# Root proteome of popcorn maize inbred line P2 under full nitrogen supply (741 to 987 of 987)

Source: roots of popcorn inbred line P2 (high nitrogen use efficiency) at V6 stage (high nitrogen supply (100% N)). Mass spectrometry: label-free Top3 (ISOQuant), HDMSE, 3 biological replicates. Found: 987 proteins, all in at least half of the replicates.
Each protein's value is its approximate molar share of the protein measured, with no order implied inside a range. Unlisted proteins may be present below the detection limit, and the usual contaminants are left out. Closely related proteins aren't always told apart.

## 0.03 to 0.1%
14_3_3 domain-containing protein (A0A804LUD0)
Protein TPLATE (A0A804MJS1)
PEROXIDASE_4 domain-containing protein (A0A804MTB6)
KH type-2 domain-containing protein (A0A804NMS4)
Indole-3-acetaldehyde oxidase (AO2) [A0A804P7D3]
20 kDa chaperonin chloroplastic (LOC100191248) [B4F848]
Phospholipid:diacylglycerol acyltransferase 1 (LOC100191489) [B4F8Z8]
Splicing factor U2af small subunit B-like (LOC100191858) [A0A804Q629]
UDP-glucuronate decarboxylase (LOC100191862) [B4FAG0]
Methyltransferase (LOC100192647) [B4FB47]
alpha-L-fucosidase (LOC100192871) [A0A804MBZ3]
Importin subunit alpha (LOC100193437) [A0A804QPC7]
Trans-cinnamate 4-monooxygenase (LOC100272756) [B4FQH2]
Plastidic phosphate translocator-like protein1 (LOC100273433) [B4FVJ1]
arginine--tRNA ligase (LOC100273441) [A0A804Q0C1]
Glucose-6-phosphate 1-dehydrogenase (LOC100279290) [K7U267]
Late embryogenesis abundant (LEA) hydroxyproline-rich glycoprotein family (LOC100279368) [B7ZXT7]
ABC transporter G family member 6 (LOC100279509) [B4FBM3]
Coatomer subunit gamma (LOC100279780) [B7ZXB7]
Lichenase-2 (LOC100282076) [B6T391]
S-methyl-5-thioribose kinase (LOC100283015) [B6TDT6]
Peroxidase (LOC100285056) [B4FY83]
60S ribosomal protein L30 (LOC100285769) [B6SYS9]
Zinc finger (C3HC4-type RING finger) family protein (LOC100304363) [C0HF51]
Transmembrane protein 214 (LOC100382048) [A0A1D6MM59]
Plasma membrane ATPase (LOC100383411) [A0A1D6KZT2]
Cellulose synthase-like protein D2 (LOC100383550) [A0A3L6DGM9]
ubiquitinyl hydrolase 1 (LOC100383827) [A0A804MWK9]
Transducin/WD40 repeat-like superfamily protein (LOC100384052) [A0A1D6KYB5]
GDSL esterase/lipase (LOC100501638) [A0A804U776]
Double Clp-N motif-containing P-loop nucleoside triphosphate hydrolase superfamily protein (LOC100502219) [A0A1D6EC46]
DEAD-box ATP-dependent RNA helicase 34 (LOC103627913) [A0A0B4J3A7]
DExH-box ATP-dependent RNA helicase DExH12 (LOC103633484) [A0A1D6IKW3]
Mitochondrial outer membrane protein porin 2 (LOC103639463) [C4IYM7]
Insulin-degrading enzyme-like 1 peroxisomal (LOC103651144) [A0A1D6N9Y1]
Putative alcohol dehydrogenase superfamily protein (LOC107522037) [K7VVX9]
Phytochrome (LOC115101004) [A0A804P8M6]
CAF1C_H4-bd domain-containing protein (LOC542087) [A0A804NEE7]
Lipoxygenase (lox5) [A0A804P8V5]
NADH-cytochrome b5 reductase (NFR) [Q9ZPN0]
Large ribosomal subunit protein uL10 (RP-P0) [O24573]
Topoisomerase-like protein (ZEAMMB73_Zm00001d003265) [A0A1D6E838]
Eukaryotic peptide chain release factor subunit 1-1 (ZEAMMB73_Zm00001d006725) [B4FQK5]
TolB protein-related (ZEAMMB73_Zm00001d022277) [A0A1D6IKV5]

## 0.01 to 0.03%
ATP synthase subunit gamma (A0A804LG22)
Cysteine-rich repeat secretory protein 55 (A0A804LI35)
Sec16_C domain-containing protein (A0A804LM24)
ATP synthase subunit alpha (A0A804LVA2)
T-complex protein 1 subunit eta (A0A804LYD0)
Momilactone A synthase-like (A0A804MGR1)
O-methyltransferase ZRP4 (A0A804MJF9)
phosphoribosylformylglycinamidine cyclo-ligase (A0A804MVU9)
Plasma membrane ATPase (A0A804MW97)
Signal recognition particle subunit SRP72 (A0A804N9N7)
Pectinesterase (A0A804N9X8)
Cysteine-dependent adenosine diphosphate thiazole synthase (A0A804NGZ6)
C2 domain-containing protein (A0A804PXF2)
ARM repeat superfamily protein (A0A804PY23)
glycine hydroxymethyltransferase (A0A804QKP5)
Pyruvate kinase (A0A804R3J8)
Indole-3-acetaldehyde oxidase (AO1) [O23887]
Glutathione S-transferase 4 (GST4) [P46420]
Heat shock protein 82 (HSP82) [Q08277]
Proteasome subunit alpha type (LOC100191154) [B4F7U0]
diaminopimelate epimerase (LOC100191234) [A0A804LQM1]
aspartate-semialdehyde dehydrogenase (LOC100191334) [A0A1D6GGL9]
Pyruvate kinase (LOC100191365) [A0A804NKZ8]
Heat shock 70 kDa protein, mitochondrial (LOC100191408) [B4F8Q2]
Putative beta-D-xylosidase 7 (LOC100191418) [A0A1D6HKN1]
NADH dehydrogenase [ubiquinone] iron-sulfur protein 1 mitochondrial (LOC100191453) [B4F8V5]
T-complex protein 1 subunit delta (LOC100191456) [A0A804NVN7]
Prolyl endopeptidase (LOC100191488) [K7TFH9]
Ammonium transporter (LOC100191554) [B4F978]
Glycosyltransferase (LOC100191617) [B4F9H1]
Beta-galactosidase (LOC100191631) [B4F9J1]
Isocitrate dehydrogenase (LOC100191657) [A0A1D6E6B3]
Dolichyl-diphosphooligosaccharide--protein glycosyltransferase 48 kDa subunit (LOC100191802) [A0A804MLH2]
4-coumarate--CoA ligase (LOC100191849) [B4FAE2]
2-hydroxyacyl-CoA lyase (LOC100191888) [B4FAJ4]
Malic enzyme (LOC100191942) [A0A804UEA2]
PFK domain-containing protein (LOC100192478) [A0A804QKD0]
Putative metal-nicotianamine transporter YSL6 (LOC100192483) [B4FBI3]
3-ketoacyl-CoA thiolase 2, peroxisomal (LOC100192501) [A0A804PQ06]
60S ribosomal protein L3-1 (LOC100192516) [A0A096RRR4]
Enoyl reductase (ER) domain-containing protein (LOC100192586) [B4FDH0]
Pyruvate kinase (LOC100193244) [B4FEC3]
40S ribosomal protein S7 (LOC100193269) [B6SHM7]
Pyrophosphate--fructose 6-phosphate 1-phosphotransferase subunit alpha (LOC100193340) [C0HH60]
26S proteasome non-ATPase regulatory subunit 11-like protein (LOC100193485) [B4FF65]
Glutamate dehydrogenase (LOC100193614) [A0A1D6JBI6]
60S ribosomal protein L32-1 (LOC100193699) [B4FFZ7]
alanine transaminase (LOC100193705) [A0A1D6KCZ2]
Malate dehydrogenase (LOC100193743) [B4FG53]
40S ribosomal protein S8 (LOC100193830) [B4FGG1]
ubiquitinyl hydrolase 1 (LOC100194235) [A0A804N3V1]
60S ribosomal protein L32 (LOC100194289) [B4FI53]
Peroxidase (LOC100216881) [B4FK72]
NDR1/HIN1-like 1 (LOC100216955) [B4FKP0]
protein-synthesizing GTPase (LOC100217157) [A0A804UEM0]
Gamma carbonic anhydrase 1 mitochondrial (LOC100217184) [C0P638]
AP-4 complex subunit mu (LOC100272249) [A0A1D6E566]
Chaperonin Cpn (LOC100272259) [A0A804UC68]
Oxysterol-binding protein-related protein 3B (LOC100272570) [B4FPC4]
Ras-related protein RABC2a (LOC100272640) [A0A804PB47]
Phosphomannomutase (LOC100272867) [B4FR89]
Malate dehydrogenase (LOC100272900) [B4FRJ1]
Iso_dh domain-containing protein (LOC100272953) [A0A804PJX7]
Malate dehydrogenase (LOC100273428) [B4FVH1]
Omega-hydroxypalmitate O-feruloyl transferase (LOC100273498) [A0A804NAD2]
H/ACA ribonucleoprotein complex subunit (LOC100273853) [A0A804P0R7]
Lysine histidine transporter 2 (LOC100273979) [B4FYF5]
Receptor-like protein kinase FERONIA (LOC100274007) [A0A1D6K1Z7]
RNA-binding protein 39 (LOC100274411) [A0A804LZC8]
Dihydrolipoamide acetyltransferase component of pyruvate dehydrogenase complex (LOC100274483) [A0A804RDR1]
NADH:ubiquinone reductase (non-electrogenic) (LOC100275557) [A0A804NN45]
Succinate dehydrogenase10 (LOC100276029) [B6T3B4]
Aminotran_1_2 domain-containing protein (LOC100276531) [A0A804NA71]
Isocitrate lyase (LOC100277287) [A0A804MHD2]
E1 ubiquitin-activating enzyme (LOC100279472) [K7V1I3]
Protein kinase domain-containing protein (LOC100279562) [C0PFY6]
Subtilisin-like protease SBT1.7 (LOC100279566) [A0A804PNY3]
Phosphotransferase (LOC100279587) [B7ZYX4]
Actin-related protein 4 (LOC100279759) [A0A1D6JKV4]
Ubiquitin-specific protease family C19-related protein (LOC100280073) [B8A1S1]
NADH dehydrogenase [ubiquinone] iron-sulfur protein 1 mitochondrial (LOC100280404) [A0A1D6L210]
3-oxoacyl-synthase III, mRNA (LOC100280787) [A0A1D6JFM8]
Peroxidase (LOC100281032) [B6SIU4]
Purple acid phosphatase (LOC100281588) [A0A804R5B3]
Glucose-6-phosphate isomerase (LOC100281592) [B4FQC6]
Pept_C1 domain-containing protein (LOC100281886) [A0A804MM04]
Putative acetyl-CoA acetyltransferase cytosolic 2 (LOC100282283) [A0A1D6K4Z5]
Abhydrolase_3 domain-containing protein (LOC100282489) [A0A804R060]
Phosphoethanolamine N-methyltransferase 3 (LOC100282545) [K7VKS0]
NAD(P)-bd_dom domain-containing protein (LOC100282690) [A0A804PPU6]
Peptidyl-prolyl cis-trans isomerase (LOC100282887) [A0A804QPS8]
Enoyl reductase (ER) domain-containing protein (LOC100282970) [A0A804QKN7]
Ribokinase (LOC100283183) [B6TFE4]
NAD(P)H dehydrogenase (quinone) (LOC100283201) [A0A804NCD4]
V-type proton ATPase subunit D (LOC100283330) [B4FVD6]
Cytochrome P450 71A26 (LOC100283666) [B6T207]
Uncharacterized protein (LOC100283684) [A0A804UIT2]
Obg-like ATPase 1 (LOC100283841) [B4FUE0]
Pre-mRNA-processing factor 19 (LOC100284255) [B6TRQ7]
26S proteasome non-ATPase regulatory subunit 11 (LOC100284700) [B7ZWT2]
YLS9 (LOC100284750) [B6TX39]
ATP-grasp domain-containing protein (LOC100284826) [A0A804PL68]
Beta-adaptin-like protein (LOC100285218) [A0A1D6FZW0]
60S ribosomal protein L26-1 (LOC100285268) [B6TPG2]
Protein ROOT HAIR DEFECTIVE 3 homolog (LOC100285385) [A0A1D6NK18]
UDP-glucose 6-dehydrogenase (LOC100285497) [B6U5L3]
Synaptotagmin-2 (LOC100285684) [A0A804MQB9]
Oxysterol-binding protein-related protein 3B (LOC100285774) [C4J5B2]
4-coumarate--CoA ligase (LOC100285971) [C4J009]
Heat shock protein 90-6 mitochondrial (LOC100286003) [C0PDG3]
4-coumarate--CoA ligase (LOC100304373) [A0A804NYI4]
PLAC8 family protein (LOC100381408) [A0A804R8M4]
WPP domain-containing protein (LOC100381804) [A0A804PKE2]
Disease resistance protein RPM1 (LOC100381812) [A0A1D6QLB1]
Putative polyol transporter 1 (LOC100381931) [A0A1D6IHX5]
E1 ubiquitin-activating enzyme (LOC100381933) [K7UB20]
ER membrane protein complex subunit 1 (LOC100381974) [A0A1D6M0B8]
Pyrophosphate--fructose 6-phosphate 1-phosphotransferase subunit beta (LOC100382182) [C0P567]
Alkaline/neutral invertase (LOC100382511) [A0A804PIA1]
PFU domain-containing protein (LOC100382771) [A0A804Q5A0]
GMP synthase (glutamine-hydrolyzing) (LOC100383569) [C0PH60]
oxoglutarate dehydrogenase (succinyl-transferring) (LOC100383579) [A0A1D6ECN0]
Plasma membrane ATPase (LOC100383860) [A0A1D6JJK6]
Sucrose-phosphate synthase (LOC100384028) [K7TVE3]
Coatomer subunit beta (LOC100384159) [A0A804MJT8]
HATPase_c domain-containing protein (LOC100384478) [A0A804P0C1]
Protein transport protein SEC23 (LOC100384491) [A0A1D6ERI0]
Carbohydrate-binding-like fold (LOC100384763) [K7VC25]
isoleucine--tRNA ligase (LOC100384866) [A0A804PUQ8]
RNA helicase (LOC100501699) [A0A1D6F8K6]
Aspartyl protease family protein 2 (LOC100501808) [A0A1D6NLC5]
Ribose-phosphate pyrophosphokinase 4 (LOC100502399) [A0A804NVA7]
Guanine-nucleotide-exchange protein (LOC100857099) [A0A1D6JW78]
Aspartyl protease AED1 (LOC101027224) [C0PD84]
Thiolase1 (LOC101202696) [B4FSN1]
acetylornithine transaminase (LOC103629163) [A0A804PRM4]
Peptidyl-prolyl cis-trans isomerase (LOC103629299) [A0A1D6LIK1]
ATP-dependent 6-phosphofructokinase (LOC103630633) [A0A1D6MAI0]
threonine synthase (LOC103630689) [C0P6C5]
Peroxidase (LOC103632885) [A0A1D6I695]
Late embryogenesis abundant (LEA) hydroxyproline-rich glycoprotein family (LOC103633250) [A0A1D6IDW0]
Peroxidase (LOC103633480) [A0A1D6IKV9]
Protein transport protein SEC31 homolog B (LOC103633515) [A0A1D6ILG7]
Auxin transport protein BIG (LOC103633920) [A0A804Q8T3]
non-reducing end alpha-L-arabinofuranosidase (LOC103634588) [A0A1D6K131]
Malic enzyme (LOC103635691) [A0A1D6FQN8]
Cullin-1 (LOC103635893) [A0A1D6FUG8]
Cation_ATPase_N domain-containing protein (LOC103635958) [A0A804QUY4]
carbamoyl-phosphate synthase (glutamine-hydrolyzing) (LOC103636016) [K7V2Z8]
glutamate synthase (NADH) (LOC103636185) [A0A1D6G281]
V-type proton ATPase subunit a (LOC103636525) [A0A1D6G8S1]
Trehalose-phosphatase (LOC103636651) [A0A804QY26]
Protein ROOT HAIR DEFECTIVE 3 homolog (LOC103637341) [A0A1D6FY00]
dynamin GTPase (LOC103637796) [A0A1D6NRA8]
endo-1,3(4)-beta-glucanase (LOC103638141) [A0A804R4K5]
4-coumarate--CoA ligase (LOC103640823) [K7TMN5]
26S proteasome non-ATPase regulatory subunit 1 homolog (LOC103642042) [A0A804RM30]
Cytochrome P450 family 706 subfamily A polypeptide 5 (LOC103643229) [B4FQ24]
DUF6598 domain-containing protein (LOC103644149) [A0A1D6L706]
Pyruvate kinase (LOC103644177) [A0A1D6L7N7]
UDP-glycosyltransferase 89B1 (LOC103645845) [A0A1D6DW28]
Adenosine kinase (LOC103646212) [A0A1D6E5Z5]
Gal_mutarotas_2 domain-containing protein (LOC103647311) [A0A804MM77]
ABC transporter B family member 9 (LOC103647342) [A0A804MMH2]
Import inner membrane translocase subunit (LOC103649707) [A0A1D6MKP3]
Phosphotransferase (LOC103651223) [A0A1D6NCX2]
Dirigent protein (LOC103652771) [K7UPI1]
Proteasome subunit alpha type (LOC103653823) [A0A804NTP8]
Alba domain-containing protein (LOC109944067) [C0PAC6]
Cellulose synthase A catalytic subunit 3 (LOC541807) [A0A1D6ELC5]
Glutathione reductase (LOC541986) [A0A804LE42]
Mitogen-activated protein kinase (LOC542144) [B6T484]
Helicase ATP-binding domain-containing protein (LOC542146) [A0A804N8X5]
Outer envelope pore protein 24 (LOC542205) [A0A804P5W7]
Ferredoxin--nitrite reductase chloroplastic (LOC542264) [K7V0Y4]
Porin1 (LOC542412) [K7VJ77]
Cellulose synthase (LOC542564) [A0A804PXT0]
Ribosomal protein L26 (LOC542610) [A0A1D6MLR1]
Glutamine synthetase (LOC542746) [B4FMX4]
Nitrate transport1 (LOC606442) [B4FSV9]
Aldedh domain-containing protein (LOC606443) [A0A804LWM9]
Putative aldehyde dehydrogenase MIS1 (mis1) [Q8W0Q2]
Sulfite reductase [ferredoxin], chloroplastic (SIR) [O23813]
Heat shock 70 kDa protein 9 mitochondrial (ZEAMMB73_Zm00001d006036) [C4JBB8]
60S ribosomal protein L5-1 homolog b (ZEAMMB73_Zm00001d012161) [K7VA99]
60S ribosomal protein L4-1 (ZEAMMB73_Zm00001d013076) [B4F9G0]
Nicotianamine synthase (ZEAMMB73_Zm00001d028887) [A0A1D6K0A7]
carbamoyl-phosphate synthase (glutamine-hydrolyzing) (ZEAMMB73_Zm00001d044250) [A0A1D6NJW9]
Tubulin alpha chain (ZEAMMB73_Zm00001d048065) [K7VKH1]

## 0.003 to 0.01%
SCP domain-containing protein (A0A804LLZ6)
Transmembrane protein (A0A804PPH4)
Actin-1 (ACT1) [P02582]
Acyl-coenzyme A oxidase (LOC100191469) [A0A804R0R3]
40S ribosomal protein S7 (LOC100274227) [B4FZN6]
Chalcone-flavonone isomerase family protein (LOC100276821) [B6TJA9]
EMC7_beta-sandw domain-containing protein (LOC100278128) [A0A804PVC1]
RNA-binding (RRM/RBD/RNP motifs) family protein (LOC100382538) [A0A1D6H6W5]
Plasma membrane ATPase (LOC103631462) [A0A804LCX8]
5-pentadecatrienyl resorcinol O-methyltransferase (LOC103639000) [K7VHA0]
Calcium-transporting ATPase (LOC103640660) [A0A1D6IQZ9]
Importin subunit alpha (LOC103649953) [A0A1D6MPN8]
Glyco_hydro_3 domain-containing protein (LOC103654957) [A0A804P538]
DEAD-box ATP-dependent RNA helicase 40 (LOC109945984) [A0A804NJD7]